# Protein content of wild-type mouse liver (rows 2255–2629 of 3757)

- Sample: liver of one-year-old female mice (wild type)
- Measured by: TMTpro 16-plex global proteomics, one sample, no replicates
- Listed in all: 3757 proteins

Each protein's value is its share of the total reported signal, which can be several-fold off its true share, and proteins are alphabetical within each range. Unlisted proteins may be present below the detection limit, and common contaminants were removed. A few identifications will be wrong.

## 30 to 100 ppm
Mitochondrial intermembrane space import and assembly protein 40 (Chchd4); Probable leucine--tRNA ligase, mitochondrial (Lars2); Protein LZIC (Lzic); Protein O-GlcNAcase (Oga); Thialysine N-epsilon-acetyltransferase (Sat2).

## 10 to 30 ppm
ATP-binding cassette sub-family B member 10, mitochondrial (Abcb10); ATP-binding cassette sub-family F member 3 (Abcf3); Active breakpoint cluster region-related protein (Abr); BRISC complex subunit Abraxas 2 (Abraxas2); Actin-like protein 6A (Actl6a); Actin-related protein 10 (Actr10); Arf-GAP domain and FG repeat-containing protein 2 (Agfg2); 1-acyl-sn-glycerol-3-phosphate acyltransferase beta (Agpat2); Angiotensinogen (Agt); A-kinase anchor protein 1, mitochondrial (Akap1); Aldose reductase-related protein 2 (Akr1b8); Delta-1-pyrroline-5-carboxylate synthase (Aldh18a1); Polyunsaturated fatty acid lipoxygenase ALOX15 (Alox15); Aminomethyltransferase, mitochondrial (Amt); Serine/threonine-protein phosphatase 6 regulatory ankyrin repeat subunit A (Ankrd28); AP-1 complex subunit sigma-1A (Ap1s1); Serine/threonine-protein kinase A-Raf (Araf); Arginine and glutamate-rich protein 1 (Arglu1); Rho GTPase-activating protein 17 (Arhgap17); Rho GTPase-activating protein 45 (Arhgap45); ADP-ribosylation factor-like protein 2 (Arl2); PRA1 family protein 3 (Arl6ip5); Armadillo repeat-containing protein 6 (Armc6).
Aspartoacylase (Aspa); Autophagy protein 5 (Atg5); Zinc-alpha-2-glycoprotein (Azgp1); BRISC and BRCA1-A complex member 1 (Babam1); BAG family molecular chaperone regulator 1 (Bag1); Bromodomain-containing protein 4 (Brd4); Carbonic anhydrase 14 (Ca14); Voltage-dependent calcium channel subunit alpha-2/delta-2 (Cacna2d2); Multifunctional protein CAD (Cad); Calpain-5 (Capn5); Cell division cycle and apoptosis regulator protein 1 (Ccar1); Coiled-coil domain-containing protein 22 (Ccdc22); Copper chaperone for superoxide dismutase (Ccs); ADP-ribosyl cyclase/cyclic ADP-ribose hydrolase 1 (Cd38); CD81 antigen (Cd81); CD82 antigen (Cd82); Cyclin-dependent kinase inhibitor 1B (Cdkn1b); Chymotrypsin-like elastase family member 2A (Cela2a); Centrosomal protein of 170 kDa (Cep170); Ceramide synthase 2 (Cers2); Coiled-coil-helix-coiled-coil-helix domain-containing protein 2 (Chchd2); Charged multivesicular body protein 3 (Chmp3); Anamorsin (Ciapin1).
Mitochondrial disaggregase (Clpb); Protein canopy homolog 3 (Cnpy3); Collagen alpha-1(XV) chain (Col15a1); COMM domain-containing protein 3 (Commd3); COMM domain-containing protein 5 (Commd5); Coatomer subunit gamma-2 (Copg2); Cleavage and polyadenylation specificity factor subunit 6 (Cpsf6); Cleavage and polyadenylation specificity factor subunit 7 (Cpsf7); Protein disulfide isomerase Creld1 (Creld1); Casein kinase II subunit beta (Csnk2b); Catenin alpha-3 (Ctnna3); Cullin-4B (Cul4b); Copper homeostasis protein cutC homolog (Cutc); NADH-cytochrome b5 reductase 1 (Cyb5r1); Disabled homolog 2-interacting protein (Dab2ip); DDB1- and CUL4-associated factor 7 (Dcaf7); DDB1- and CUL4-associated factor 8 (Dcaf8); Nucleolar RNA helicase 2 (Ddx21); DENN domain-containing protein 10 (Dennd10); DENN domain-containing protein 4C (Dennd4c); Disco-interacting protein 2 homolog B (Dip2b); DIS3-like exonuclease 2 (Dis3l2); Dematin (Dmtn).
DnaJ homolog subfamily B member 1 (Dnajb1); DnaJ homolog subfamily B member 2 (Dnajb2); DnaJ homolog subfamily C member 2 (Dnajc2); DnaJ homolog subfamily C member 7 (Dnajc7); Dedicator of cytokinesis protein 10 (Dock10); Dipeptidyl peptidase 2 (Dpp7); Dystrobrevin alpha (Dtna); Cytoplasmic dynein 1 intermediate chain 1 (Dync1i1); Dynein light chain roadblock-type 1 (Dynlrb1); Eukaryotic translation elongation factor 1 epsilon-1 (Eef1e1); Translation initiation factor eIF2B subunit delta (Eif2b4); Translation initiation factor eIF2B subunit epsilon (Eif2b5); Zinc phosphodiesterase ELAC protein 2 (Elac2); Engulfment and cell motility protein 1 (Elmo1); ER membrane protein complex subunit 4 (Emc4); Endoplasmic reticulum membrane protein complex subunit 7 (Emc7); Emerin (Emd); Endonuclease domain-containing 1 protein (Endod1); Ectonucleotide pyrophosphatase/phosphodiesterase family member 3 (Enpp3); Bis(5'-adenosyl)-triphosphatase enpp4 (Enpp4); Ectonucleoside triphosphate diphosphohydrolase 1 (Entpd1); Erbin (Erbin); Endoplasmic reticulum-Golgi intermediate compartment protein 1 (Ergic1).
Endoplasmic reticulum metallopeptidase 1 (Ermp1); Endothelial cell-selective adhesion molecule (Esam); Ethanolamine-phosphate phospho-lyase (Etnppl); Exocyst complex component 3 (Exoc3); Exocyst complex component 4 (Exoc4); Exocyst complex component 7 (Exoc7); Junctional adhesion molecule A (F11r); Fatty acid-binding protein, brain (Fabp7); FAS-associated factor 2 (Faf2); Protein FAM107B (Fam107b); F-box only protein 22 (Fbxo22); IgG receptor FcRn large subunit p51 (Fcgrt); F-BAR domain only protein 2 (Fcho2); FH1/FH2 domain-containing protein 1 (Fhod1); FK506-binding protein 15 (Fkbp15); Formin-binding protein 1 (Fnbp1); FSD1-like protein (Fsd1l); Alpha-ketoglutarate-dependent dioxygenase FTO (Fto); Ras GTPase-activating protein-binding protein 2 (G3bp2); GA-binding protein subunit beta-1 (Gabpb1); Cyclin-G-associated kinase (Gak); N-acetylgalactosamine kinase (Galk2); Lysosomal acid glucosylceramidase (Gba1).
ARF GTPase-activating protein GIT1 (Git1); Cytokine-like nuclear factor N-PAC (Glyr1); Glia maturation factor gamma (Gmfg); Guanine nucleotide-binding protein G(I)/G(S)/G(O) subunit gamma-5 (Gng5); Golgin subfamily A member 3 (Golga3); Golgin subfamily A member 4 (Golga4); Golgi integral membrane protein 4 (Golim4); Golgi phosphoprotein 3 (Golph3); Beta-adrenergic receptor kinase 1 (Grk2); Gasdermin-D (Gsdmd); Glycogen synthase kinase-3 alpha (Gsk3a); Glutathione S-transferase Mu 4 (Gstm4); General transcription factor IIF subunit 2 (Gtf2f2); HBS1-like protein (Hbs1l); Histone deacetylase 2 (Hdac2); Heat shock factor-binding protein 1 (Hsbp1); Iron-sulfur cluster co-chaperone protein HscB (Hscb); 3-keto-steroid reductase/17-beta-hydroxysteroid dehydrogenase 7 (Hsd17b7); Huntingtin (Htt); Hyccin 2 (Hycc2); Iron-sulfur cluster assembly factor IBA57, mitochondrial (Iba57); Gamma-interferon-inducible lysosomal thiol reductase (Ifi30); Inositol polyphosphate-4-phosphatase type I A (Inpp4a).
Type II inositol 3,4-bisphosphate 4-phosphatase (Inpp4b); Inositol polyphosphate 5-phosphatase K (Inpp5k); Iron-sulfur cluster assembly 2 homolog, mitochondrial (Isca2); Inositol-3-phosphate synthase 1 (Isyna1); Integrin alpha-5 (Itga5); Integrin alpha-7 (Itga7); Iodotyrosine deiodinase 1 (Iyd); Jupiter microtubule associated homolog 2 (Jpt2); Kelch repeat and BTB domain-containing protein 11 (Kbtbd11); Kinesin light chain 2 (Klc2); Kinesin light chain 4 (Klc4); Importin subunit alpha-3 (Kpna4); GTPase KRas (Kras); Ragulator complex protein LAMTOR1 (Lamtor1); Glutathione S-transferase LANCL1 (Lancl1); Lipoyl synthase, mitochondrial (Lias); Leukemia inhibitory factor receptor (Lifr); LIM domain-containing protein 1 (Limd1); Hormone-sensitive lipase (Lipe); G-protein coupled receptor-associated protein LMBRD2 (Lmbrd2); U6 snRNA-associated Sm-like protein LSm2 (Lsm2); U6 snRNA-associated Sm-like protein LSm8 (Lsm8); Core histone macro-H2A.2 (Macroh2a2).
Mitogen-activated protein kinase 14 (Mapk14); Mitogen-activated protein kinase 3 (Mapk3); Cell surface glycoprotein MUC18 (Mcam); NAD-dependent malic enzyme, mitochondrial (Me2); Methyl-CpG-binding protein 2 (Mecp2); Mitochondrial fission factor (Mff); Lactadherin (Mfge8); Mitochondrial intermediate peptidase (Mipep); MOB-like protein phocein (Mob4); Molybdopterin synthase sulfur carrier subunit (Mocs2); Double-strand break repair protein MRE11 (Mre11); Large ribosomal subunit protein bL19m (Mrpl19); Large ribosomal subunit protein uL24m (Mrpl24); Large ribosomal subunit protein mL46 (Mrpl46); Large ribosomal subunit protein mL49 (Mrpl49); Large ribosomal subunit protein mL62 (Mrpl58); Small ribosomal subunit protein mS31 (Mrps31); Small ribosomal subunit protein mS35 (Mrps35); Small ribosomal subunit protein uS5m (Mrps5); Small ribosomal subunit protein uS9m (Mrps9); NADH-ubiquinone oxidoreductase chain 2 (mt-Nd2); NADH-ubiquinone oxidoreductase chain 5 (Mtnd5); Exosome RNA helicase MTR4 (Mtrex).
Protein MTSS 1 (Mtss1); Metaxin-2 (Mtx2); Mevalonate kinase (Mvk); N-acetyl-D-glucosamine kinase (Nagk); Asparaginyl-tRNA synthetase (Nars2); Cytoplasmic protein NCK2 (Nck2); Protein arginine methyltransferase NDUFAF7, mitochondrial (Ndufaf7); Nexilin (Nexn); NmrA-like family domain-containing protein 1 (Nmral1); NPC intracellular cholesterol transporter 1 (Npc1); Nuclear receptor-binding protein (Nrbp1); 5'-nucleotidase (Nt5e); Mitochondrial coenzyme A diphosphatase NUDT8 (Nudt8); Protein numb homolog (Numb); Nuclear pore complex protein Nup155 (Nup155); Nuclear pore complex protein Nup160 (Nup160); Nuclear pore complex protein Nup214 (Nup214); Nuclear pore complex protein Nup98-Nup96 (Nup98); Optic atrophy 3 protein homolog (Opa3); Optineurin (Optn); Ig kappa chain V-II region 26-10 (P01631); Ig heavy chain V region MOPC 47A (P01786); Ig lambda-1 chain C region (P01843).
Prolyl 4-hydroxylase subunit alpha-1 (P4ha1); Palladin (Palld); Beta-parvin (Parvb); Dual specificity calcium/calmodulin-dependent 3',5'-cyclic nucleotide phosphodiesterase 1A (Pde1a); cGMP-specific 3',5'-cyclic phosphodiesterase (Pde5a); [Pyruvate dehydrogenase (acetyl-transferring)] kinase isozyme 3, mitochondrial (Pdk3); Pyruvate dehydrogenase phosphatase regulatory subunit, mitochondrial (Pdpr); Peflin (Pef1); Prefoldin subunit 5 (Pfdn5); Serine/threonine-protein phosphatase PGAM5, mitochondrial (Pgam5); Membrane-associated progesterone receptor component 2 (Pgrmc2); Phytanoyl-CoA dioxygenase domain-containing protein 1 (Phyhd1); Phosphatidylinositol 3-kinase regulatory subunit alpha (Pik3r1); Phosphoinositide 3-kinase regulatory subunit 4 (Pik3r4); Peptidyl-prolyl cis-trans isomerase NIMA-interacting 1 (Pin1); Cytoplasmic phosphatidylinositol transfer protein 1 (Pitpnc1); Plakophilin-4 (Pkp4); 1-phosphatidylinositol 4,5-bisphosphate phosphodiesterase delta-1 (Plcd1); PI-PLC X domain-containing protein 3 (Plcxd3); Pleckstrin (Plek); Protein PML (Pml); Protein O-glucosyltransferase 1 (Poglut1); Protein phosphatase 1B (Ppm1b).
Protein phosphatase 1 regulatory subunit 12C (Ppp1r12c); Protein phosphatase 1 regulatory subunit 14A (Ppp1r14a); Protein phosphatase 1 regulatory subunit 21 (Ppp1r21); Serine/threonine-protein phosphatase 2A 56 kDa regulatory subunit alpha isoform (Ppp2r5a); Serine/threonine-protein phosphatase 4 regulatory subunit 1 (Ppp4r1); Serine/threonine-protein phosphatase 6 regulatory subunit 1 (Ppp6r1); Phosphatidylinositol 3,4,5-trisphosphate-dependent Rac exchanger 1 protein (Prex1); 5'-AMP-activated protein kinase subunit beta-1 (Prkab1); Protein kinase C alpha type (Prkca); Protein kinase C delta type (Prkcd); Protein arginine N-methyltransferase 5 (Prmt5); U4/U6 small nuclear ribonucleoprotein Prp31 (Prpf31); Pre-mRNA-processing factor 6 (Prpf6); Protein PRRC2C (Prrc2c); Exopolyphosphatase PRUNE1 (Prune1); Proteasome subunit beta type-9 (Psmb9); Proteasome inhibitor PI31 subunit (Psmf1); Proteasome assembly chaperone 1 (Psmg1); Polypyrimidine tract-binding protein 2 (Ptbp2); Prostacyclin synthase (Ptgis); Prostaglandin reductase 1 (Ptgr1); Prostaglandin G/H synthase 1 (Ptgs1); Receptor-type tyrosine-protein phosphatase eta (Ptprj).
Peptidyl-tRNA hydrolase 2, mitochondrial (Ptrh2); UPF0729 protein C18orf32 homolog (Q91WE4); Sulfhydryl oxidase 1 (Qsox1); Rab11 family-interacting protein 5 (Rab11fip5); Rab-3A-interacting protein (Rab3ip); Ras-related protein Rab-8B (Rab8b); Ras-related protein Rab-9A (Rab9a); Rab GTPase-binding effector protein 1 (Rabep1); Geranylgeranyl transferase type-2 subunit beta (Rabggtb); Ankycorbin (Rai14); Ral GTPase-activating protein subunit beta (Ralgapb); Probable arginine--tRNA ligase, mitochondrial (Rars2); Ras GTPase-activating protein 3 (Rasa3); Ras-specific guanine nucleotide-releasing factor 2 (Rasgrf2); Ras-interacting protein 1 (Rasip1); Splicing factor 45 (Rbm17); RNA-binding protein with multiple splicing (Rbpms); Chaperone Ric-8A (Ric8a); Ribosomal protein S6 kinase alpha-1 (Rps6ka1); Ras-related GTP-binding protein C (Rragc); Ras-related protein R-Ras2 (Rras2); Replication termination factor 2 (Rtf2); Sterile alpha motif domain-containing protein 9-like (Samd9l).
Histone deacetylase complex subunit SAP18 (Sap18); Spliceosome associated factor 3, U4/U6 recycling protein (Sart3); Secretory carrier-associated membrane protein 2 (Scamp2); Sec1 family domain-containing protein 2 (Scfd2); Signal peptidase complex catalytic subunit SEC11A (Sec11a); Protein transport protein Sec23B (Sec23b); Septin-1 (Septin1); Serine incorporator 1 (Serinc1); Protein Z-dependent protease inhibitor (Serpina10); Alpha-sarcoglycan (Sgca); Sphingosine-1-phosphate lyase 1 (Sgpl1); SH3 domain-binding protein 1 (Sh3bp1); Paired amphipathic helix protein Sin3a (Sin3a); Signal-induced proliferation-associated 1-like protein 1 (Sipa1l1); Mitochondrial adenyl nucleotide antiporter SLC25A23 (Slc25a23); Mitochondrial coenzyme A transporter SLC25A42 (Slc25a42); Mitochondrial outer membrane protein SLC25A46 (Slc25a46); Sulfate anion transporter 1 (Slc26a1); Proton-coupled zinc antiporter SLC30A1 (Slc30a1); Zinc transporter ZIP4 (Slc39a4); Solute carrier family 22 member 18 (Slc67a1); Large neutral amino acids transporter small subunit 1 (Slc7a5); Probable RNA polymerase II nuclear localization protein SLC7A6OS (Slc7a6os).
Sodium/hydrogen exchanger 1 (Slc9a1); SWI/SNF-related matrix-associated actin-dependent regulator of chromatin subfamily A member 2 (Smarca2); SWI/SNF-related matrix-associated actin-dependent regulator of chromatin subfamily A member 5 (Smarca5); Cyclic GMP-AMP phosphodiesterase SMPDL3A (Smpdl3a); WD40 repeat-containing protein SMU1 (Smu1); Synaptosomal-associated protein 29 (Snap29); U2 small nuclear ribonucleoprotein A' (Snrpa1); Sorting nexin-17 (Snx17); Sorting nexin-18 (Snx18); Cytospin-B (Specc1); Spermidine synthase (Srm); Signal recognition particle 9 kDa protein (Srp9); Serine/arginine repetitive matrix protein 1 (Srrm1); Signal transducing adapter molecule 1 (Stam); Metalloreductase STEAP4 (Steap4); STE20/SPS1-related proline-alanine-rich protein kinase (Stk39); Striatin-4 (Strn4); Syntaxin-binding protein 2 (Stxbp2); SUN domain-containing protein 2 (Sun2); FACT complex subunit SPT16 (Supt16h); ATP-dependent RNA helicase SUPV3L1, mitochondrial (Supv3l1); Symplekin (Sympk); Synaptopodin 2-like protein (Synpo2l).
Serine/threonine-protein kinase TAO1 (Taok1); Serine/threonine-protein kinase TAO3 (Taok3); Tapasin (Tapbp); Transmembrane anterior posterior transformation protein 1 (Tapt1); Threonine--tRNA ligase 2, cytoplasmic (Tars3); Tubulin-specific chaperone E (Tbce); Testis-expressed protein 2 (Tex2); Transcription factor EB (Tfeb); Transforming growth factor beta-1-induced transcript 1 protein (Tgfb1i1); Mitochondrial import inner membrane translocase subunit Tim10 (Timm10); Mitochondrial import inner membrane translocase subunit Tim23 (Timm23); Toll-like receptor 3 (Tlr3); Transmembrane 9 superfamily member 4 (Tm9sf4); Transmembrane emp24 domain-containing protein 9 (Tmed9); Transmembrane protein 135 (Tmem135); Transmembrane protein 214 (Tmem214); Trimethyllysine dioxygenase, mitochondrial (Tmlhe); Thioredoxin-related transmembrane protein 2 (Tmx2); Protein disulfide-isomerase TMX3 (Tmx3); Tenascin (Tnc); Torsin-1B (Tor1b); Trafficking protein particle complex subunit 4 (Trappc4); Multifunctional methyltransferase subunit TRM112-like protein (Trmt112).
Thioredoxin domain-containing protein 12 (Txndc12); Splicing factor U2AF 35 kDa subunit (U2af1); Ubiquitin-like domain-containing CTD phosphatase 1 (Ublcp1); UBX domain-containing protein 6 (Ubxn6); Protein unc-45 homolog B (Unc45b); 2-oxo-4-hydroxy-4-carboxy-5-ureidoimidazoline decarboxylase (Urad); Ubiquitin carboxyl-terminal hydrolase 39 (Usp39); Vesicle-associated membrane protein 5 (Vamp5); Vascular cell adhesion protein 1 (Vcam1); Vacuole membrane protein 1 (Vmp1); Vacuolar protein sorting-associated protein 16 homolog (Vps16); Vacuolar protein-sorting-associated protein 25 (Vps25); Vacuolar protein sorting-associated protein 26B (Vps26b); Vacuolar protein-sorting-associated protein 36 (Vps36); von Willebrand factor A domain-containing protein 1 (Vwa1); WASH complex subunit 4 (Washc4); WW domain-binding protein 2 (Wbp2); WD repeat-containing protein 82 (Wdr82); Xaa-Pro aminopeptidase 3 (Xpnpep3); X-ray repair cross-complementing protein 6 (Xrcc6); 5'-3' exoribonuclease 1 (Xrn1); Tyrosine--tRNA ligase, mitochondrial (Yars2); Synaptobrevin homolog YKT6 (Ykt6).
YTH domain-containing family protein 3 (Ythdf3); Zinc finger and BTB domain-containing protein 20 (Zbtb20).